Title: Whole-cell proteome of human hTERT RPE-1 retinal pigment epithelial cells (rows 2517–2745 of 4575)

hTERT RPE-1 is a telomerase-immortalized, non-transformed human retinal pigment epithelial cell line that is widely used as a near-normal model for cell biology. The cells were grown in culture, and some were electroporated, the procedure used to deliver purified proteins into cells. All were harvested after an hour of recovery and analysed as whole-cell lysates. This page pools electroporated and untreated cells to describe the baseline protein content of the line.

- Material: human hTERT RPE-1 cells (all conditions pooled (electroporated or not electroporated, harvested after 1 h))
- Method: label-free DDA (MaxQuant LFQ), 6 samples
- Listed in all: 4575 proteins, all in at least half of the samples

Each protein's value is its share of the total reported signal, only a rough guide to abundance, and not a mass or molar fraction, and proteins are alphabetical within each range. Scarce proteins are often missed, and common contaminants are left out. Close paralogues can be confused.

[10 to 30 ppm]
Gene,Accession,Name
AAMP,Q13685,Angio-associated migratory cell protein
ABHD12,Q8N2K0,Lysophosphatidylserine lipase ABHD12
ABR,Q12979,Active breakpoint cluster region-related protein
ACACA,Q13085,Acetyl-CoA carboxylase 1
ACTC1/ACTA1/ACTA2/…,P68032,"Actin, alpha cardiac muscle 1"
ADNP,Q9H2P0,Activity-dependent neuroprotector homeobox protein
AFAP1,Q8N556,Actin filament-associated protein 1
AFG3L2,Q9Y4W6,Mitochondrial inner membrane m-AAA protease component AFG3L2
AKT1S1,Q96B36,Proline-rich AKT1 substrate 1
ALDH6A1,Q02252,"Methylmalonate-semialdehyde/malonate-semialdehyde dehydrogenase [acylating], mitochondrial"
AMPD2,Q01433,AMP deaminase 2
ANKFY1,Q9P2R3,Rabankyrin-5
ANLN,Q9NQW6,Anillin
APOBEC3B,Q9UH17,DNA dC->dU-editing enzyme APOBEC-3B
APPL2,Q8NEU8,DCC-interacting protein 13-beta
ARK2N,Q96B23,Protein ARK2N
ARL2BP,Q9Y2Y0,ADP-ribosylation factor-like protein 2-binding protein
ARL6IP4,Q66PJ3,ADP-ribosylation factor-like protein 6-interacting protein 4
ATP6AP2,O75787,Renin receptor
ATP6V1D,Q9Y5K8,V-type proton ATPase subunit D
AXL,P30530,Tyrosine-protein kinase receptor UFO
B4GALT1,P15291,"Beta-1,4-galactosyltransferase 1"
BABAM1,Q9NWV8,BRISC and BRCA1-A complex member 1
BAZ1A,Q9NRL2,Bromodomain adjacent to zinc finger domain protein 1A
BCKDK,O14874,Branched-chain alpha-ketoacid dehydrogenase kinase
BMS1,Q14692,Ribosome biogenesis protein BMS1 homolog
BUD31,P41223,Protein BUD31 homolog
CASP6,P55212,Caspase-6
CCDC6,Q16204,Coiled-coil domain-containing protein 6
CD2BP2,O95400,CD2 antigen cytoplasmic tail-binding protein 2
CDC27,P30260,Cell division cycle protein 27 homolog
CDC34,P49427,Ubiquitin-conjugating enzyme E2 R1
CDK2AP1/CDK2AP2,O14519,Cyclin-dependent kinase 2-associated protein 1
CDK5,Q00535,Cyclin-dependent kinase 5
CGGBP1,Q9UFW8,CGG triplet repeat-binding protein 1
CHST14,Q8NCH0,Carbohydrate sulfotransferase 14
CHTOP,Q9Y3Y2,Chromatin target of PRMT1 protein
CIP2A,Q8TCG1,Protein CIP2A
CMC1,Q7Z7K0,COX assembly mitochondrial protein homolog
CMTR1,Q8N1G2,Cap-specific mRNA (nucleoside-2'-O-)-methyltransferase 1
CNOT1,A5YKK6,CCR4-NOT transcription complex subunit 1
COMMD1,Q8N668,COMM domain-containing protein 1
CPSF3,Q9UKF6,Cleavage and polyadenylation specificity factor subunit 3
CPT1A,P50416,"Carnitine O-palmitoyltransferase 1, liver isoform"
CRAT,P43155,Carnitine O-acetyltransferase
CSNK2A2,P19784,Casein kinase II subunit alpha'
CWF19L1,Q69YN2,CWF19-like protein 1
DARS2,Q6PI48,"Aspartate--tRNA ligase, mitochondrial"
DCP1A,Q9NPI6,mRNA-decapping enzyme 1A
DHRS1,Q96LJ7,Dehydrogenase/reductase SDR family member 1
DIMT1,Q9UNQ2,Dimethyladenosine transferase
DMAP1,Q9NPF5,DNA methyltransferase 1-associated protein 1
DNAJC10,Q8IXB1,DnaJ homolog subfamily C member 10
DNASE2,O00115,Deoxyribonuclease-2-alpha
DOCK10,Q96BY6,Dedicator of cytokinesis protein 10
DYSF,O75923,Dysferlin
EHD3,Q9NZN3,EH domain-containing protein 3
EIF2B5,Q13144,Translation initiation factor eIF2B subunit epsilon
ELMOD2,Q8IZ81,ELMO domain-containing protein 2
EMC8,O43402,ER membrane protein complex subunit 8
EOGT,Q5NDL2,EGF domain-specific O-linked N-acetylglucosamine transferase
EPS8,Q12929,Epidermal growth factor receptor kinase substrate 8
ERGIC2,Q96RQ1,Endoplasmic reticulum-Golgi intermediate compartment protein 2
EXOC5,O00471,Exocyst complex component 5
EXOC7,Q9UPT5,Exocyst complex component 7
EXOSC2,Q13868,Exosome complex component RRP4
EXOSC6,Q5RKV6,Exosome complex component MTR3
EXOSC9,Q06265,Exosome complex component RRP45
FAF1,Q9UNN5,FAS-associated factor 1
FAM114A2,Q9NRY5,Protein FAM114A2
FAM136A,Q96C01,Protein FAM136A
FAM98A,Q8NCA5,Protein FAM98A
FAS,P25445,Tumor necrosis factor receptor superfamily member 6
FDXR,P22570,"NADPH:adrenodoxin oxidoreductase, mitochondrial"
FIP1L1,Q6UN15,Pre-mRNA 3'-end-processing factor FIP1
FKBP15,Q5T1M5,FK506-binding protein 15
GABPA,Q06546,GA-binding protein alpha chain
GALNT1,Q10472,Polypeptide N-acetylgalactosaminyltransferase 1
GBP1,P32455,Guanylate-binding protein 1
GEMIN4,P57678,Gem-associated protein 4
GLYR1,Q49A26,Cytokine-like nuclear factor N-PAC
GMPPA,Q96IJ6,Mannose-1-phosphate guanylyltransferase regulatory subunit alpha
GOLGA5,Q8TBA6,Golgin subfamily A member 5
GOLM1,Q8NBJ4,Golgi membrane protein 1
GPX4,P36969,Phospholipid hydroperoxide glutathione peroxidase GPX4
GSTM3,P21266,Glutathione S-transferase Mu 3
GTPBP1,O00178,GTP-binding protein 1
GUK1,Q16774,Guanylate kinase
HEXA,P06865,Beta-hexosaminidase subunit alpha
HIKESHI,Q53FT3,Protein Hikeshi
HMGCL,P35914,"Hydroxymethylglutaryl-CoA lyase, mitochondrial"
HMOX1,P09601,Heme oxygenase 1
HOMER3,Q9NSC5,Homer protein homolog 3
HPF1,Q9NWY4,Histone PARylation factor 1
HYI,Q5T013,Putative hydroxypyruvate isomerase
IDH3G,P51553,"Isocitrate dehydrogenase [NAD] subunit gamma, mitochondrial"
IFIT3,O14879,Interferon-induced protein with tetratricopeptide repeats 3
ITGA6,P23229,Integrin alpha-6
ITGA7,Q13683,Integrin alpha-7
ITGB8,P26012,Integrin beta-8
ITM2B,Q9Y287,Integral membrane protein 2B
JAGN1,Q8N5M9,Protein jagunal homolog 1
KIF13B,Q9NQT8,Kinesin-like protein KIF13B
KRR1,Q13601,KRR1 small subunit processome component homolog
LAS1L,Q9Y4W2,Ribosomal biogenesis protein LAS1L
LMF2,Q9BU23,Lipase maturation factor 2
LNPK,Q9C0E8,Endoplasmic reticulum junction formation protein lunapark
LUZP1,Q86V48,Leucine zipper protein 1
LYRM7,Q5U5X0,Complex III assembly factor LYRM7
MAGT1,Q9H0U3,Dolichyl-diphosphooligosaccharide--protein glycosyltransferase subunit MAGT1
MAIP1,Q8WWC4,"m-AAA protease-interacting protein 1, mitochondrial"
MAN2A1,Q16706,Alpha-mannosidase 2
MAN2B1,O00754,Lysosomal alpha-mannosidase
MAP4K4,O95819,Mitogen-activated protein kinase kinase kinase kinase 4
MEPCE,Q7L2J0,7SK snRNA methylphosphate capping enzyme
MFAP1,P55081,Microfibrillar-associated protein 1
MIEN1,Q9BRT3,Migration and invasion enhancer 1
MOV10,Q9HCE1,Helicase MOV-10
MPI,P34949,Mannose-6-phosphate isomerase
MRPL14,Q6P1L8,Large ribosomal subunit protein uL14m
MRPL18,Q9H0U6,Large ribosomal subunit protein uL18m
MRPL40,Q9NQ50,Large ribosomal subunit protein mL40
MRPL46,Q9H2W6,Large ribosomal subunit protein mL46
MRPL58,Q14197,Large ribosomal subunit protein mL62
MRPS12,O15235,Small ribosomal subunit protein uS12m
MRPS18A,Q9NVS2,Large ribosomal subunit protein mL66
MRPS18B,Q9Y676,Small ribosomal subunit protein mS40
MRPS26,Q9BYN8,Small ribosomal subunit protein mS26
MRPS31,Q92665,Small ribosomal subunit protein mS31
MRPS5,P82675,Small ribosomal subunit protein uS5m
MSH3,P20585,DNA mismatch repair protein Msh3
MT-CYB,P00156,Cytochrome b
NDC80,O14777,Kinetochore protein NDC80 homolog
NDRG3,Q9UGV2,Protein NDRG3
NDUFA12,Q9UI09,NADH dehydrogenase [ubiquinone] 1 alpha subcomplex subunit 12
NIPSNAP3A,Q9UFN0,Protein NipSnap homolog 3A
NOP53,Q9NZM5,Ribosome biogenesis protein NOP53
NRM,Q8IXM6,Nurim
NT5C,Q8TCD5,"5'(3')-deoxyribonucleotidase, cytosolic type"
NUDT2,P50583,Bis(5'-nucleosyl)-tetraphosphatase [asymmetrical]
NUDT9,Q9BW91,"ADP-ribose pyrophosphatase, mitochondrial"
NUP107,P57740,Nuclear pore complex protein Nup107
NUP153,P49790,Nuclear pore complex protein Nup153
NUP88,Q99567,Nuclear pore complex protein Nup88
NXF1,Q9UBU9,Nuclear RNA export factor 1
OTUD6B,Q8N6M0,Deubiquitinase OTUD6B
P3H4,Q92791,Endoplasmic reticulum protein SC65
PAXX,Q9BUH6,Protein PAXX
PC,P11498,"Pyruvate carboxylase, mitochondrial"
PDP1,Q9P0J1,"[Pyruvate dehydrogenase [acetyl-transferring]]-phosphatase 1, mitochondrial"
PDXDC1,Q6P996,Pyridoxal-dependent decarboxylase domain-containing protein 1
PELO,Q9BRX2,Protein pelota homolog
PHLDB1,Q86UU1,Pleckstrin homology-like domain family B member 1
PI4K2A,Q9BTU6,Phosphatidylinositol 4-kinase type 2-alpha
PIP4K2B,P78356,Phosphatidylinositol 5-phosphate 4-kinase type-2 beta
PIP4K2C,Q8TBX8,Phosphatidylinositol 5-phosphate 4-kinase type-2 gamma
PLXNA4,Q9HCM2,Plexin-A4
PPIE,Q9UNP9,Peptidyl-prolyl cis-trans isomerase E
PPP1R13L,Q8WUF5,RelA-associated inhibitor
PPP1R2/PPP1R2B,P41236,Protein phosphatase inhibitor 2
PPP2R1B,P30154,Serine/threonine-protein phosphatase 2A 65 kDa regulatory subunit A beta isoform
PRC1,O43663,Protein regulator of cytokinesis 1
PRKAB1,Q9Y478,5'-AMP-activated protein kinase subunit beta-1
PROCR,Q9UNN8,Endothelial protein C receptor
PRTFDC1,Q9NRG1,Phosphoribosyltransferase domain-containing protein 1
PSMG1,O95456,Proteasome assembly chaperone 1
PXDN,Q92626,Peroxidasin homolog
RAB23,Q9ULC3,Ras-related protein Rab-23
RAB8B,Q92930,Ras-related protein Rab-8B
RAB9A,P51151,Ras-related protein Rab-9A
RABEP2,Q9H5N1,Rab GTPase-binding effector protein 2
RBM26,Q5T8P6,RNA-binding protein 26
RBMS2,Q15434,"RNA-binding motif, single-stranded-interacting protein 2"
RDH13,Q8NBN7,Retinol dehydrogenase 13
REEP4,Q9H6H4,Receptor expression-enhancing protein 4
RILPL1,Q5EBL4,RILP-like protein 1
RNPS1,Q15287,RNA-binding protein with serine-rich domain 1
RP2,O75695,Protein XRP2
RRP1,P56182,Ribosomal RNA processing protein 1 homolog A
RRP15,Q9Y3B9,RRP15-like protein
RRP7A,Q9Y3A4,Ribosomal RNA-processing protein 7 homolog A
RUFY1,Q96T51,RUN and FYVE domain-containing protein 1
SCO2,O43819,"Protein SCO2 homolog, mitochondrial"
SEC24B,O95487,Protein transport protein Sec24B
SEH1L,Q96EE3,Nucleoporin SEH1
SGPL1,O95470,Sphingosine-1-phosphate lyase 1
SLC25A22,Q9H936,Mitochondrial glutamate carrier 1
SLC35A4,L0R6Q1,SLC35A4 upstream open reading frame protein
SLC39A14,Q15043,Metal cation symporter ZIP14
SMPD4,Q9NXE4,Sphingomyelin phosphodiesterase 4
SMYD5,Q6GMV2,Protein-lysine N-trimethyltransferase SMYD5
SNX27,Q96L92,Sorting nexin-27
SORT1,Q99523,Sortilin
SOX9,P48436,Transcription factor SOX-9
SRGAP2/SRGAP2B/SRGAP2C,O75044,SLIT-ROBO Rho GTPase-activating protein 2
SRR,Q9GZT4,Serine racemase
STX4,Q12846,Syntaxin-4
SYNGR2,O43760,Synaptogyrin-2
SZRD1,Q7Z422,SUZ RNA-binding domain-containing
TBC1D15,Q8TC07,TBC1 domain family member 15
TBC1D23,Q9NUY8,TBC1 domain family member 23
TBC1D5,Q92609,TBC1 domain family member 5
TBC1D9B,Q66K14,TBC1 domain family member 9B
TCAF1,Q9Y4C2,TRPM8 channel-associated factor 1
THOC3,Q96J01,THO complex subunit 3
THYN1,Q9P016,Thymocyte nuclear protein 1
TIA1,P31483,Cytotoxic granule associated RNA binding protein TIA1
TMEM126A,Q9H061,Transmembrane protein 126A
TPX2,Q9ULW0,Targeting protein for Xklp2
TRIO,O75962,Triple functional domain protein
TRPT1,Q86TN4,tRNA 2'-phosphotransferase 1
TRUB1,Q8WWH5,Pseudouridylate synthase TRUB1
TTC1,Q99614,Tetratricopeptide repeat protein 1
UBE2E1,P51965,Ubiquitin-conjugating enzyme E2 E1
UBE2G2,P60604,Ubiquitin-conjugating enzyme E2 G2
UBE3C,Q15386,Ubiquitin-protein ligase E3C
UBE4A,Q14139,Ubiquitin conjugation factor E4 A
UBL5,Q9BZL1,Ubiquitin-like protein 5
UBQLN4,Q9NRR5,Ubiquilin-4
UBXN7,O94888,UBX domain-containing protein 7
USP15,Q9Y4E8,Ubiquitin carboxyl-terminal hydrolase 15
USP19,O94966,Ubiquitin carboxyl-terminal hydrolase 19
VPS35L,Q7Z3J2,VPS35 endosomal protein-sorting factor-like
WDR26,Q9H7D7,WD repeat-containing protein 26
WNK1,Q9H4A3,Serine/threonine-protein kinase WNK1
WWTR1,Q9GZV5,WW domain-containing transcription regulator protein 1
XRN1,Q8IZH2,5'-3' exoribonuclease 1
YME1L1,Q96TA2,ATP-dependent zinc metalloprotease YME1L1
ZC3H14,Q6PJT7,Zinc finger CCCH domain-containing protein 14